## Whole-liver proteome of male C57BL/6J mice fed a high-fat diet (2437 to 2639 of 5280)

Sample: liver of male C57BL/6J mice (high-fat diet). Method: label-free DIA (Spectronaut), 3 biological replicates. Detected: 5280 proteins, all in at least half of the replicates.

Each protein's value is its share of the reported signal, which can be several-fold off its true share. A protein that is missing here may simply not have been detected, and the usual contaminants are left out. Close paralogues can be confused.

  Antithrombin-III (Serpinc1) [P32261] — 38 ppm
  Serine/threonine-protein phosphatase PP1-alpha catalytic subunit (Ppp1ca) [P62137] — 38 ppm
  Monoacylglycerol lipase ABHD6 (Abhd6) [Q8R2Y0] — 38 ppm
  Solute carrier family 22 member 7 (Slc22a7) [Q91WU2] — 38 ppm
  Phenylalanine--tRNA ligase, mitochondrial (Fars2) [Q99M01] — 38 ppm
  Protein S100-A9 (S100a9) [P31725] — 38 ppm
  Eukaryotic translation initiation factor 3 subunit K (Eif3k) [Q9DBZ5] — 38 ppm
  Kelch domain-containing protein 7A (Klhdc7a) [A2APT9] — 38 ppm
  Four and a half LIM domains protein 1 (Fhl1) [P97447] — 38 ppm
  Ribonuclease inhibitor (Rnh1) [Q91VI7] — 38 ppm
  Carbonyl reductase [NADPH] 3 (Cbr3) [Q8K354] — 38 ppm
  Serine/threonine-protein phosphatase PP1-beta catalytic subunit (Ppp1cb) [P62141] — 38 ppm
  Terminal uridylyltransferase 7 (Tut7) [Q5BLK4] — 37 ppm
  Elongator complex protein 3 (Elp3) [Q9CZX0] — 37 ppm
  Mannosyl-oligosaccharide 1,2-alpha-mannosidase IB (Man1a2) [P39098] — 37 ppm
  Glycogen synthase kinase-3 alpha (Gsk3a) [Q2NL51] — 37 ppm
  Kidney mitochondrial carrier protein 1 (Slc25a30) [Q9CR58] — 37 ppm
  Adaptin ear-binding coat-associated protein 1 (Necap1) [Q9CR95] — 37 ppm
  Ankyrin repeat domain-containing protein 13A (Ankrd13a) [Q80UP5] — 37 ppm
  Exocyst complex component 7 (Exoc7) [O35250] — 37 ppm
  Alpha-2-antiplasmin (Serpinf2) [Q61247] — 37 ppm
  Cytosolic acyl coenzyme A thioester hydrolase (Acot7) [Q91V12] — 37 ppm
  Nuclear pore complex protein Nup155 (Nup155) [Q99P88] — 37 ppm
  BRCA1-associated protein (Brap) [Q99MP8] — 37 ppm
  Glycylpeptide N-tetradecanoyltransferase 2 (Nmt2) [O70311] — 37 ppm
  Immunity-related GTPase family Q protein (Irgq) [Q8VIM9] — 37 ppm
  Tartrate-resistant acid phosphatase type 5 (Acp5) [Q05117] — 37 ppm
  Endophilin-B2 (Sh3glb2) [Q8R3V5] — 37 ppm
  RNA helicase (Ddx23) [D3Z0M9] — 37 ppm
  tRNA (guanine(37)-N(1))-methyltransferase (Trmt5) [Q9D0C4] — 37 ppm
  Pleckstrin homology domain-containing family A member 8 (Plekha8) [Q80W71] — 37 ppm
  Selenoprotein W (Selenow) [P63300] — 37 ppm
  Interferon-inducible double-stranded RNA-dependent protein kinase activator A (Prkra) [Q9WTX2] — 37 ppm
  CDGSH iron-sulfur domain-containing protein 3, mitochondrial (Cisd3) [B1AR13] — 37 ppm
  Cleavage and polyadenylation specificity factor subunit 2 (Cpsf2) [O35218] — 37 ppm
  Ubiquitin-like protein 5 (Ubl5) [Q9EPV8] — 37 ppm
  Probable methyltransferase-like protein 25 (Mettl25) [Q6NXH8] — 37 ppm
  Long-chain-fatty-acid--CoA ligase 4 (Acsl4) [Q9QUJ7] — 37 ppm
  Mitochondrial ubiquitin ligase activator of NFKB 1 (Mul1) [Q8VCM5] — 37 ppm
  Casein kinase I isoform delta (Csnk1d) [Q9DC28] — 37 ppm
  Reticulophagy regulator 3 (Retreg3) [Q9CQV4] — 37 ppm
  Sorbin and SH3 domain-containing protein 1 (Sorbs1) [Q62417] — 37 ppm
  Tether containing UBX domain for GLUT4 (Aspscr1) [Q8VBT9] — 37 ppm
  Protein Shroom2 (Shroom2) [A2ALU4] — 37 ppm
  Charged multivesicular body protein 1B2 (Chmp1b2) [Q9CQD4] — 37 ppm
  C-Jun-amino-terminal kinase-interacting protein 4 (Spag9) [Q58A65] — 37 ppm
  Transmembrane protein 160 (Tmem160) [Q9D938] — 37 ppm
  N-alpha-acetyltransferase 20 (Naa20) [P61600] — 37 ppm
  Rho GTPase-activating protein 1 (Arhgap1) [Q5FWK3] — 37 ppm
  1,5-anhydro-D-fructose reductase (Akr1e2) [Q9DCT1] — 37 ppm
  Serine/threonine-protein phosphatase 2A 56 kDa regulatory subunit epsilon isoform (Ppp2r5e) [Q61151] — 37 ppm
  Protein phosphatase 1A (Ppm1a) [P49443] — 36 ppm
  Alpha-amylase 1 (Amy1) [P00687] — 36 ppm
  Plakophilin-2 (Pkp2) [Q9CQ73] — 36 ppm
  ATP-dependent RNA helicase SUPV3L1, mitochondrial (Supv3l1) [Q80YD1] — 36 ppm
  NADH dehydrogenase [ubiquinone] 1 beta subcomplex subunit 7 (Ndufb7) [Q9CR61] — 36 ppm
  GMP synthase [glutamine-hydrolyzing] (Gmps) [Q3THK7] — 36 ppm
  Methionine adenosyltransferase 2 subunit beta (Mat2b) [Q99LB6] — 36 ppm
  Protein transport protein Sec61 subunit gamma (Sec61g) [P60060] — 36 ppm
  WASH complex subunit 2 (Washc2) [Q6PGL7] — 36 ppm
  N-acetylgalactosamine-6-sulfatase (Galns) [Q571E4] — 36 ppm
  Poly(U)-binding-splicing factor PUF60 (Puf60) [Q3UEB3] — 36 ppm
  Conserved oligomeric Golgi complex subunit 8 (Cog8) [Q9JJA2] — 36 ppm
  WD repeat-containing protein 91 (Wdr91) [Q7TMQ7] — 36 ppm
  N-acetylglucosamine-6-phosphate deacetylase (Amdhd2) [Q8JZV7] — 36 ppm
  Mitochondrial nicotinamide adenine dinucleotide transporter SLC25A51 (Slc25a51) [Q5HZI9] — 36 ppm
  Protein YIF1A (Yif1a) [Q91XB7] — 36 ppm
  Glutathione reductase, mitochondrial (Gsr) [P47791] — 36 ppm
  Methylated-DNA--protein-cysteine methyltransferase (Mgmt) [P26187] — 36 ppm
  Long-chain fatty acid transport protein 4 (Slc27a4) [Q91VE0] — 36 ppm
  Kinesin light chain 2 (Klc2) [O88448] — 36 ppm
  Phosphoribosyl pyrophosphate synthase-associated protein 1 (Prpsap1) [Q9D0M1] — 36 ppm
  Isoform of Q9D742, AP-5 complex subunit sigma-1 (Ap5s1) [A2ANC6] — 36 ppm
  Trimeric intracellular cation channel type B (Tmem38b) [Q9DAV9] — 36 ppm
  Protein CEBPZOS (Cebpzos) [Q8BTE5] — 36 ppm
  Cdc42 effector protein 1 (Cdc42ep1) [Q91W92] — 36 ppm
  DENN domain-containing protein 10 (Dennd10) [Q9D8N2] — 36 ppm
  Ran GTPase-activating protein 1 (Rangap1) [P46061] — 35 ppm
  Nuclear pore complex protein Nup93 (Nup93) [Q8BJ71] — 35 ppm
  Retinoid-inducible serine carboxypeptidase (Scpep1) [Q920A5] — 35 ppm
  ER lumen protein-retaining receptor 2 (Kdelr2) [Q9CQM2] — 35 ppm
  Proline-, glutamic acid- and leucine-rich protein 1 (Pelp1) [Q9DBD5] — 35 ppm
  Dolichyl-diphosphooligosaccharide--protein glycosyltransferase subunit KCP2 (Krtcap2) [Q5RL79] — 35 ppm
  Integrator complex subunit 6 (Ints6) [Q6PCM2] — 35 ppm
  WD repeat-containing protein 43 (Wdr43) [Q6ZQL4] — 35 ppm
  GTPase IMAP family member 4 (Gimap4) [Q99JY3] — 35 ppm
  Exocyst complex component 1 (Exoc1) [Q8R3S6] — 35 ppm
  Serine palmitoyltransferase 2 (Sptlc2) [P97363] — 35 ppm
  ADP-dependent glucokinase (Adpgk) [Q8VDL4] — 35 ppm
  GDP-Man:Man(3)GlcNAc(2)-PP-Dol alpha-1,2-mannosyltransferase (Alg11) [Q3TZM9] — 35 ppm
  NADH dehydrogenase [ubiquinone] 1 alpha subcomplex subunit 5 (Ndufa5) [Q9CPP6] — 35 ppm
  Sorting nexin-4 (Snx4) [Q91YJ2] — 35 ppm
  Negative elongation factor B (Nelfb) [Q8C4Y3] — 35 ppm
  Tubulointerstitial nephritis antigen-like (Tinagl1) [Q99JR5] — 35 ppm
  THO complex subunit 7 homolog (Thoc7) [Q7TMY4] — 35 ppm
  Unconventional myosin-Ie (Myo1e) [E9Q634] — 35 ppm
  24-hydroxycholesterol 7-alpha-hydroxylase (Cyp39a1) [Q9JKJ9] — 35 ppm
  Torsin-1A (Tor1a) [Q9ER39] — 35 ppm
  Ribose-5-phosphate isomerase (Rpia) [P47968] — 35 ppm
  NADH dehydrogenase [ubiquinone] 1 alpha subcomplex assembly factor 3 (Ndufaf3) [Q9JKL4] — 35 ppm
  Large ribosomal subunit protein mL50 (Mrpl50) [Q8VDT9] — 35 ppm
  Creatine kinase B-type (Ckb) [Q04447] — 35 ppm
  Guided entry of tail-anchored proteins factor 1 (Get1) [Q8K0D7] — 35 ppm
  Kelch domain-containing protein 10 (Klhdc10) [Q6PAR0] — 35 ppm
  Cationic amino acid transporter 2 (Slc7a2) [P18581] — 35 ppm
  Small ribosomal subunit protein mS29 (Dap3) [Q9ER88] — 35 ppm
  Transmembrane protein 120A (Tmem120a) [Q8C1E7] — 35 ppm
  Protein S100-A13 (S100a13) [P97352] — 35 ppm
  Tumor susceptibility gene 101 protein (Tsg101) [Q61187] — 34 ppm
  Glutamine--fructose-6-phosphate aminotransferase [isomerizing] 1 (Gfpt1) [P47856] — 34 ppm
  Uncharacterized protein CXorf38 homolog (MGI:1916405) [Q8C5K5] — 34 ppm
  Isoform of Q8VE62, Polyadenylate-binding protein-interacting protein 1 (Paip1) [F6Y616] — 34 ppm
  Nuclear autoantigenic sperm protein (Nasp) [Q99MD9] — 34 ppm
  General transcription factor IIIC, polypeptide 3 (Gtf3c3) [Q3TMP1] — 34 ppm
  DNA-dependent protein kinase catalytic subunit (Prkdc) [P97313] — 34 ppm
  AP-1 complex subunit mu-1 (Ap1m1) [P35585] — 34 ppm
  Calcium uniporter protein, mitochondrial (Mcu) [Q3UMR5] — 34 ppm
  ADP-ribosylation factor GTPase-activating protein 1 (Arfgap1) [Q9EPJ9] — 34 ppm
  GPI-anchor transamidase component GPAA1 (Gpaa1) [Q9WTK3] — 34 ppm
  Transmembrane protein 9B (Tmem9b) [Q9JJR8] — 34 ppm
  Lipolysis-stimulated lipoprotein receptor (Lsr) [Q99KG5] — 34 ppm
  Translational activator of cytochrome c oxidase 1 (Taco1) [Q8K0Z7] — 34 ppm
  Cell division cycle and apoptosis regulator protein 1 (Ccar1) [Q8CH18] — 34 ppm
  Zinc finger CCCH domain-containing protein 15 (Zc3h15) [Q3TIV5] — 34 ppm
  Mothers against decapentaplegic homolog 2 (Smad2) [Q62432] — 34 ppm
  Malectin (Mlec) [Q6ZQI3] — 34 ppm
  U3 small nucleolar ribonucleoprotein protein IMP4 (Imp4) [Q8VHZ7] — 34 ppm
  Collagen alpha-1(XVIII) chain (Col18a1) [P39061] — 34 ppm
  Serine/threonine-protein phosphatase CPPED1 (Cpped1) [Q8BFS6] — 34 ppm
  Thyroid hormone receptor-associated protein 3 (Thrap3) [Q569Z6] — 34 ppm
  Polypyrimidine tract-binding protein 3 (Ptbp3) [Q8BHD7] — 34 ppm
  2-acylglycerol O-acyltransferase 1 (Mogat1) [Q91ZV4] — 34 ppm
  Dynactin subunit 1 (Dctn1) [O08788] — 34 ppm
  Lysosomal acid glucosylceramidase (Gba1) [P17439] — 34 ppm
  B-cell receptor-associated protein 29 (Bcap29) [Q61334] — 34 ppm
  Isoform of Q71LX4, Talin-2 (Tln2) [E9PUM4] — 34 ppm
  Nicastrin (Ncstn) [P57716] — 34 ppm
  Reticulon-3 (Rtn3) [Q9ES97] — 34 ppm
  Isoform of D3Z3N4, MCG11326, isoform CRA_b (Hnrnph3) [D3YWT1] — 34 ppm
  Cullin-5 (Cul5) [Q9D5V5] — 34 ppm
  Actin-like protein 6A (Actl6a) [Q9Z2N8] — 34 ppm
  Mitochondrial adenyl nucleotide antiporter SLC25A25 (Slc25a25) [A2ASZ8] — 34 ppm
  DCN1-like protein 1 (Dcun1d1) [Q9QZ73] — 34 ppm
  U4/U6 small nuclear ribonucleoprotein Prp31 (Prpf31) [Q8CCF0] — 34 ppm
  Ubiquitin carboxyl-terminal hydrolase 39 (Usp39) [Q3TIX9] — 34 ppm
  Chromobox protein homolog 1 (Cbx1) [P83917] — 34 ppm
  Intersectin-1 (Itsn1) [Q9Z0R4] — 34 ppm
  Low-density lipoprotein receptor-related protein 1B (Lrp1b) [Q9JI18] — 34 ppm
  EMILIN-1 (Emilin1) [Q99K41] — 34 ppm
  Eukaryotic translation initiation factor 3 subunit J-A (Eif3j1/Eif3j2) [Q3UGC7] — 34 ppm
  Serine/threonine-protein kinase VRK1 (Vrk1) [Q80X41] — 34 ppm
  Transmembrane protein 62 (Tmem62) [Q8BXJ9] — 33 ppm
  Ubiquitin carboxyl-terminal hydrolase 14 (Usp14) [Q9JMA1] — 33 ppm
  Serine/threonine-protein phosphatase 6 regulatory subunit 1 (Ppp6r1) [Q7TSI3] — 33 ppm
  Glutamate-rich WD repeat-containing protein 1 (Grwd1) [Q810D6] — 33 ppm
  Guanylate-binding protein 3 (Gbp3) [Q61107] — 33 ppm
  Heterogeneous nuclear ribonucleoprotein D-like (Hnrnpdl) [Q9Z130] — 33 ppm
  Zinc finger protein 148 (Znf148) [Q61624] — 33 ppm
  General transcription factor IIH subunit 4 (Gtf2h4) [O70422] — 33 ppm
  Transmembrane protein 43 (Tmem43) [Q9DBS1] — 33 ppm
  E3 ubiquitin-protein ligase UBR1 (Ubr1) [O70481] — 33 ppm
  Caspase-1 (Casp1) [P29452] — 33 ppm
  Protein DEK (Dek) [Q7TNV0] — 33 ppm
  All-trans-retinol 13,14-reductase (Retsat) [Q64FW2] — 33 ppm
  Cis-retinol/3alpha hydroxysterol short-chain dehydrogenase-like protein (Rdh16f2) [Q8K3M1] — 33 ppm
  WD repeat-containing protein 44 (Wdr44) [Q6NVE8] — 33 ppm
  Monocarboxylate transporter 8 (Slc16a2) [O70324] — 33 ppm
  Translationally-controlled tumor protein (Tpt1) [P63028] — 33 ppm
  Mannose-1-phosphate guanylyltransferase regulatory subunit alpha (Gmppa) [Q922H4] — 33 ppm
  Intersectin-2 (Itsn2) [Q9Z0R6] — 33 ppm
  Ubiquitin-conjugating enzyme E2 Z (Ube2z) [Q3UE37] — 33 ppm
  Thyroid receptor-interacting protein 6 (Trip6) [Q9Z1Y4] — 33 ppm
  DENN domain-containing protein 5B (Dennd5b) [A2RSQ0] — 33 ppm
  6-pyruvoyl tetrahydrobiopterin synthase (Pts) [Q9R1Z7] — 33 ppm
  E3 ubiquitin-protein ligase MIB1 (Mib1) [Q80SY4] — 33 ppm
  Calcium-regulated heat stable protein 1 (Carhsp1) [Q9CR86] — 33 ppm
  Acyl-CoA-binding domain-containing protein 5 (Acbd5) [Q5XG73] — 33 ppm
  Chaperone Ric-8A (Ric8a) [Q3TIR3] — 33 ppm
  Bis(5'-adenosyl)-triphosphatase enpp4 (Enpp4) [Q8BTJ4] — 33 ppm
  Arf-GAP domain and FG repeat-containing protein 1 (Agfg1) [Q8K2K6] — 33 ppm
  Isocitrate dehydrogenase [NAD] subunit gamma 1, mitochondrial (Idh3g) [P70404] — 33 ppm
  Copine-3 (Cpne3) [Q8BT60] — 33 ppm
  Kinesin-like protein KIF21A (Kif21a) [Q9QXL2] — 32 ppm
  Protein unc-45 homolog A (Unc45a) [Q99KD5] — 32 ppm
  Aquaporin-9 (Aqp9) [Q9JJJ3] — 32 ppm
  COMM domain-containing protein 5 (Commd5) [Q8R395] — 32 ppm
  Kelch-like ECH-associated protein 1 (Keap1) [Q9Z2X8] — 32 ppm
  Aladin (Aaas) [P58742] — 32 ppm
  Serine--tRNA ligase, cytoplasmic (Sars1) [P26638] — 32 ppm
  Hematopoietic lineage cell-specific protein (Hcls1) [P49710] — 32 ppm
  Endoglin (Eng) [Q63961] — 32 ppm
  Small ribosomal subunit protein uS7m (Mrps7) [Q80X85] — 32 ppm
  Multifunctional protein CAD (Cad) [B2RQC6] — 32 ppm
  Sodium-coupled neutral amino acid transporter 3 (Slc38a3) [Q9DCP2] — 32 ppm
  Uridine phosphorylase 1 (Upp1) [P52624] — 32 ppm
  STAM-binding protein (Stambp) [Q9CQ26] — 32 ppm
  Threonine--tRNA ligase, mitochondrial (Tars2) [Q3UQ84] — 32 ppm
  Membrane progestin receptor alpha (Paqr7) [Q80ZE4] — 32 ppm
  Beclin-1 (Becn1) [O88597] — 32 ppm
  Large ribosomal subunit protein eL37 (Rpl37) [Q9D823] — 32 ppm
  Rab-interacting lysosomal protein (Rilp) [Q5ND29] — 32 ppm
  Calmodulin-regulated spectrin-associated protein 3 (Camsap3) [Q80VC9] — 32 ppm
  Bromodomain adjacent to zinc finger domain protein 2A (Baz2a) [Q91YE5] — 32 ppm